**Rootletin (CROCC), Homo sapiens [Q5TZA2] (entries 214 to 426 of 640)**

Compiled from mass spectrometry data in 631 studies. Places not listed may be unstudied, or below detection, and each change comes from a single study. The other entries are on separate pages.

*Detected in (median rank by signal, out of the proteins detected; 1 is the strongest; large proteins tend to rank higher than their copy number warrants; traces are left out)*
bronchoalveolar lavage fluid; no. 1700 of 4600 (1 study)
Caki-2 cells; no. 1400 of 3300 (1 study)
VCaP cells; no. 2100 of 7100 (1 study)
medulloblastoma; no. 2200 of 7700 (2 studies, 2000 to 2400)
colon organoids; no. 2200 of 7500 (1 study)
hepatocyte spheroids; no. 1400 of 3100 (1 study)
NT2 cells; no. 2000 of 6100 (2 studies, 690 to 3300)
iPSC-derived neural stem cells; no. 980 of 1500 (1 study)
mesenchymal stem cells; no. 2100 of 6900 (2 studies, 2000 to 2200)
DLD-1 cells; no. 1700 of 4600 (5 studies, 940 to 5800)
neuroblastoma cells; no. 1600 of 3800 (1 study)
myoblasts (Homo sapiens with Zika virus); no. 1500 of 3300 (1 study)
melanoma; no. 2200 of 7300 (1 study)
bone marrow reticulocytes; no. 1100 of 1700 (1 study)
frontal cortex; no. 1600 of 3700 (3 studies, 630 to 2400)
induced neurons; no. 2300 of 7600 (3 studies, 2100 to 3400)
HBEC3-KT cells; no. 1800 of 4600 (1 study)
KG-1a cells; no. 2000 of 6000 (1 study)
U2OS cells; no. 1900 of 5400 (7 studies, 790 to 4900)
exocrine pancreas parenchyma; no. 2000 of 5900 (1 study)
skin-derived mast cells; no. 1700 of 4100 (1 study)
A-498 cells; no. 2300 of 7400 (1 study)
stem cell-derived cerebral organoids; no. 2000 of 5600 (1 study)
monocytes; no. 1700 of 3900 (1 study)
MAST109 cells; no. 2500 of 8700 (1 study)
occipital cortex; no. 1700 of 3800 (1 study)
HepG2 cells; no. 2400 of 7800 (7 studies, 390 to 5600)
MelJuso cells; no. 1600 of 3400 (1 study)
medulloblastoma tumor; no. 2500 of 8300 (1 study)
A375R cells; no. 2000 of 5600 (1 study)
UT-7 cells; no. 2100 of 5900 (1 study)
dental pulp stem cells; no. 1800 of 4400 (1 study)
pluripotent stem cell-derived neurons; no. 1700 of 4100 (1 study)
neural progenitor cells; no. 2300 of 7300 (3 studies, 1200 to 3400)
Mast97 cells; no. 2600 of 8700 (1 study)
MOLT-4 cells; no. 2200 of 6100 (1 study)
HEK293 cells; no. 2300 of 7100 (24 studies, middle half 1300 to 3300)
JJN-3 cells; no. 2500 of 8400 (1 study)
pancreatic tumor; no. 2500 of 8200 (2 studies, 2000 to 3100)
skin organoid epidermis; no. 2400 of 7100 (1 study)
lymph node; no. 1300 of 2000 (1 study)
SET-2 cells; no. 2200 of 5900 (1 study)
neural stem cell spheroids; no. 1500 of 2600 (1 study)
MCF7 cells; no. 1900 of 4400 (14 studies, middle half 1300 to 3300)
LS180 cells; no. 3000 of 11000 (1 study)
induced pluripotent stem cells; no. 2500 of 7700 (14 studies, middle half 1900 to 3700)
brain; no. 2000 of 5100 (3 studies, 1400 to 2400)
placental villi; no. 1600 of 3200 (1 study)
MDA-MB-231 cells; no. 2200 of 5900 (12 studies, middle half 900 to 4000)
Huh7 cells; no. 2700 of 8700 (4 studies, 810 to 4900)
KM12L4a cells; no. 2200 of 5600 (1 study)
Panc 10.05 cells; no. 2100 of 5500 (1 study)
melanoma tumor; no. 1500 of 2700 (1 study)
iPSC-derived cardiac cells; no. 2400 of 6800 (1 study)
vertebra bone marrow; no. 2100 of 5400 (1 study)
glomerulus; no. 1500 of 2700 (2 studies, 860 to 2200)
oral squamous cell carcinoma; no. 2000 of 4600 (1 study)
PANC-1 cells; no. 1900 of 4400 (2 studies, 770 to 3100)
C3A cells; no. 1700 of 3400 (1 study)
HEK293T cells; no. 2500 of 7200 (16 studies, middle half 1400 to 4000)
olfactory mucosa; no. 1700 of 3300 (1 study)
renal proximal tubular epithelial cells; no. 2600 of 7500 (1 study)
T-REx-293 cells; no. 2500 of 7100 (2 studies, 1400 to 3600)
TT cells; no. 2700 of 8100 (1 study)
thyroid gland; no. 1900 of 4100 (2 studies, 1300 to 2600)
endometrium; no. 1900 of 4000 (1 study)
hippocampus; no. 1800 of 3600 (2 studies, 1000 to 2600)
kidney tubular epithelial cells; no. 2900 of 9200 (1 study)
U-937 cells; no. 2100 of 4800 (2 studies, 2000 to 2200)
fibroblasts (Homo sapiens with Murine respirovirus); no. 2600 of 7300 (1 study)
HFF-1 cells; no. 2600 of 7200 (2 studies, 1800 to 3300)
N/TERT keratinocytes; no. 2100 of 4700 (1 study)
U251 cells; no. 2300 of 5400 (1 study)
metastatic tumor; no. 1400 of 2100 (1 study)
PEER cells; no. 1800 of 3400 (1 study)
pancreatic stroma; no. 2300 of 5300 (1 study)
NALM-6 cells; no. 2800 of 8100 (1 study)
metastatic pancreatic ductal adenocarcinoma tumor; no. 2600 of 7000 (1 study)
143B cells; no. 2100 of 4500 (1 study)
Jurkat cells; no. 2700 of 7500 (7 studies, 280 to 4200)
renal proximal tubular epithelial cells (Homo sapiens with BK polyomavirus); no. 2700 of 7500 (1 study)
neural stem cells; no. 2900 of 8400 (2 studies, 2100 to 3700)
KM12C cells; no. 2600 of 6800 (1 study)
dermal fibroblasts; no. 2600 of 6400 (3 studies, 290 to 3900)
OCI-AML2 cells; no. 2500 of 6100 (1 study)
thymus; no. 1800 of 3100 (1 study)
KM12 cells; no. 2400 of 5500 (2 studies, 1500 to 3300)
MIA PaCa-2 cells; no. 2500 of 6100 (7 studies, 480 to 2900)
T-ALL cells; no. 2800 of 7500 (1 study)
hepatocytes; no. 2100 of 4100 (2 studies, 1400 to 2700)
KCNR cells; no. 3100 of 8700 (1 study)
pericytes (Homo sapiens with Severe acute respiratory syndrome coronavirus 2); no. 2600 of 6500 (1 study)
HFFF-TERT fibroblasts; no. 2700 of 6900 (2 studies, 2100 to 3300)
colon mucosa; no. 2200 of 4600 (2 studies, 1600 to 2900)
MM6 cells; no. 2500 of 5900 (1 study)
HFFF-TERT fibroblasts (Homo sapiens with Vaccinia virus); no. 2800 of 6900 (2 studies, 2200 to 3300)
synovial fibroblasts; no. 2600 of 6000 (1 study)
Calu-3 cells (Homo sapiens with Severe acute respiratory syndrome coronavirus 2); no. 2900 of 7400 (1 study)
GP2d cells; no. 2600 of 6200 (1 study)
THP-1 macrophages; no. 2200 of 4300 (4 studies, 440 to 3900)
craniopharyngioma; no. 2000 of 3600 (1 study)
OECM-1 cells; no. 2800 of 6700 (1 study)
monocyte-derived macrophages; no. 2600 of 5700 (3 studies, 1400 to 2700)
SCC-25 cells; no. 1900 of 3300 (1 study)
pericytes (Homo sapiens with Human immunodeficiency virus 1 with Severe acute respiratory syndrome coronavirus 2); no. 2800 of 6500 (1 study)
perirhinal cortex; no. 2400 of 4900 (1 study)
1321N1 cells; no. 3600 of 11000 (1 study)
CA1 region of hippocampus; no. 2500 of 5300 (1 study)
kidney; no. 2000 of 3400 (4 studies, 870 to 3600)
hCMEC/D3 cells; no. 2600 of 5500 (2 studies, 740 to 4400)
HT-29 cells; no. 3200 of 8300 (2 studies, 1700 to 4600)
JeKo-1 cells; no. 2600 of 5500 (1 study)
HFFF-TERT fibroblasts (Homo sapiens with Human betaherpesvirus 5); no. 2900 of 7000 (2 studies)
cerebral cortex; no. 2600 of 5500 (3 studies, 1600 to 3800)
SD-1 cells; no. 2600 of 5700 (1 study)
skin; no. 2600 of 5300 (2 studies, 2100 to 3000)
iPSC-derived dopaminergic neurons; no. 3300 of 8800 (1 study)
peripheral blood mononuclear cells; no. 2800 of 6100 (4 studies, 2000 to 3900)
liver; no. 2500 of 4900 (7 studies, 1100 to 5500)
cerebellum; no. 2200 of 3800 (1 study)
OCI-AML3 cells; no. 2800 of 6000 (1 study)
HT-1080 cells; no. 3300 of 8200 (3 studies, 1500 to 5600)
MV4-11 cells; no. 3100 of 7400 (3 studies, 1600 to 3700)
Flp-In 293 cells; no. 3200 of 7700 (1 study)
MDA-MB-468 cells; no. 3100 of 7000 (2 studies, 1700 to 4500)
peripheral blood leukemia cells; no. 2800 of 5600 (3 studies, 2200 to 2900)
placental villi (Homo sapiens with Zika virus); no. 2100 of 3200 (1 study)
iPSC-derived astrocytes (Homo sapiens with JC polyomavirus); no. 3200 of 7600 (1 study)
SKM-1 cells; no. 2900 of 6000 (1 study)
exocrine pancreas; no. 3000 of 6700 (1 study)
dermal microvascular endothelial cells; no. 3100 of 6700 (2 studies, 2100 to 4000)
SK-N-BE(2) cells (Homo sapiens with Human alphaherpesvirus 3); no. 2800 of 5600 (1 study)
fibroblasts; no. 3100 of 7000 (4 studies, 2300 to 3600)
92-1 cells; no. 2000 of 2900 (1 study)
A375 cells; no. 3000 of 6500 (8 studies, middle half 2400 to 3800)
OCI-AML5 cells; no. 2900 of 5900 (1 study)
HL-60 cells; no. 2800 of 5700 (1 study)
choroid plexus organoids; no. 3000 of 6300 (1 study)
LUHMES cells; no. 2600 of 4700 (2 studies, 2300 to 2900)
SW1463 cells; no. 3500 of 8600 (1 study)
pericytes; no. 3000 of 6500 (1 study)
PLB-985 cells; no. 2900 of 5900 (1 study)
iPSC-derived astrocytes; no. 3100 of 6800 (4 studies, 220 to 4400)
patient-derived tumoroids; no. 3100 of 6600 (1 study)
AML blasts; no. 2700 of 5000 (1 study)
SW620 cells; no. 3200 of 6800 (3 studies, 620 to 3800)
peripheral blood AML blasts; no. 2900 of 5500 (1 study)
CHME3 cells; no. 2400 of 3800 (1 study)
NLF cells; no. 2400 of 3600 (1 study)
Kasumi-1 cells; no. 2800 of 5000 (2 studies, 2800 to 2900)
CD4+ T cells; no. 2800 of 5200 (2 studies, 940 to 4700)
HPAC cells; no. 3100 of 6100 (1 study)
anterior lens capsule; no. 2900 of 5500 (1 study)
EBC-1 cells; no. 2800 of 5000 (2 studies, 1900 to 3700)
peripheral blood leukocytes; no. 2500 of 4100 (1 study)
pancreatic cancer cells; no. 2500 of 4000 (1 study)
NB4 cells; no. 3100 of 6000 (1 study)
iPSC-derived cardiomyocytes; no. 3200 of 6200 (3 studies, 2200 to 4000)
HK-2 cells (Homo sapiens with Severe acute respiratory syndrome coronavirus 2); no. 2700 of 4300 (1 study)
KM12SM cells; no. 3300 of 6700 (1 study)
RS4;11 cells; no. 3100 of 5800 (1 study)
CD34+ bone marrow cells; no. 2600 of 4100 (1 study)
stem cell-derived islets; no. 2800 of 4700 (1 study)
trophectoderm-like cells; no. 3800 of 8600 (1 study)
TIG-3 cells; no. 3400 of 6700 (1 study)
head and neck squamous cell carcinoma tumor; no. 4000 of 9200 (1 study)
mammary epithelial and breast cancer cell lines; no. 2700 of 4300 (1 study)
HFFF-TERT fibroblasts (Homo sapiens with human cytomegalovirus); no. 3600 of 7300 (1 study)
Caco-2 cells; no. 3400 of 6800 (3 studies, 2600 to 3700)
MM.1S cells; no. 3500 of 6900 (4 studies, 2600 to 4500)
MDA-MB-415 cells; no. 2700 of 4000 (1 study)
ME-1 cells; no. 3200 of 5800 (1 study)
Caco-2 cells (Homo sapiens with Severe acute respiratory syndrome coronavirus 2); no. 3600 of 7400 (1 study)
giant cell tumor of bone cells; no. 3500 of 7000 (1 study)
SW1990 cells; no. 3500 of 7000 (1 study)
SIG-M5 cells; no. 3200 of 5800 (1 study)
fibroblasts (Homo sapiens with Human betaherpesvirus 5); no. 3500 of 6900 (1 study)
HUVEC; no. 3900 of 8500 (3 studies, 1200 to 4900)
DAOY cells; no. 3600 of 7000 (1 study)
RPMI 8226 cells; no. 3000 of 4900 (1 study)
MCF7 and T47D cells; no. 3700 of 7400 (1 study)
NB1 cells; no. 3900 of 8300 (2 studies, 2900 to 5000)
mobilized peripheral blood CD34+ cells; no. 3900 of 8300 (1 study)
thoracic aorta; no. 3600 of 6800 (1 study)
SK-N-BE(2) cells; no. 3500 of 6600 (2 studies, 2600 to 4300)
MEG-01 cells; no. 3700 of 7400 (1 study)
fibroblasts (Homo sapiens with human cytomegalovirus); no. 3500 of 6600 (1 study)
HCC1937 cells; no. 2800 of 4100 (1 study)
osteosarcoma cells; no. 3700 of 7100 (1 study)
Hs 578T cells; no. 3300 of 5600 (2 studies, 2900 to 3700)
colorectal tumor; no. 3700 of 7000 (2 studies, 1700 to 5600)
BT-474 cells; no. 3800 of 7300 (2 studies, 2200 to 5400)
NCI-H1568 cells; no. 3800 of 7200 (1 study)
HaCaT cells (Homo sapiens with Human alphaherpesvirus 1); no. 3400 of 5800 (1 study)
telencephalic organoids; no. 3400 of 5900 (1 study)
aortic endothelial cells; no. 3500 of 6100 (2 studies, 1900 to 5100)
293T cells (Homo sapiens with Severe acute respiratory syndrome coronavirus 2); no. 3900 of 7600 (1 study)
293T cells; no. 3900 of 7600 (1 study)
CD4+CCR6- T cells; no. 3200 of 5000 (1 study)
T47D cells; no. 3500 of 5900 (3 studies, 2100 to 3700)
SW480 cells; no. 3800 of 6900 (5 studies, 180 to 3900)
myotubes; no. 3200 of 4800 (1 study)
LGG275 astrocytoma cells; no. 3400 of 5300 (1 study)
THP-1 macrophages (Homo sapiens with Vaccinia virus); no. 3900 of 7200 (1 study)
AMO-1 cells; no. 3400 of 5300 (1 study)
microglia; no. 4000 of 7200 (1 study)
cortical organoids; no. 3500 of 5400 (2 studies, 3300 to 3600)
H4 cells; no. 3400 of 5100 (1 study)
Calu-3 cells; no. 4100 of 7400 (1 study)
bone marrow mesenchymal stem cells; no. 4000 of 7100 (1 study)
osteoblasts; no. 4000 of 7100 (1 study)
hESC-derived organoids; no. 4000 of 7200 (1 study)
BEAS-2B cells; no. 3400 of 5100 (2 studies, 1400 to 5400)